Title: KIAA1468 (RAB11 binding and LisH domain, coiled-coil and HEAT repeat containing) in Gallus gallus

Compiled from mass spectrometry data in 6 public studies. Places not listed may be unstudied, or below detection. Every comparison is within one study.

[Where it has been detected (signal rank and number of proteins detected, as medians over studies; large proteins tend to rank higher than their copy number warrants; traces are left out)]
* brain: rank 1700 of 6300 (1 study)
* bursa of Fabricius (Gallus gallus with Reticuloendotheliosis virus): rank 1800 of 5600 (1 study)
* liver: rank 1800 of 5300 (1 study)
* embryonic fibroblasts: rank 1300 of 2300 (1 study)
* midbrain: rank 3200 of 5800 (1 study)
* chondrogenic micromass culture: rank 3700 of 5900 (1 study)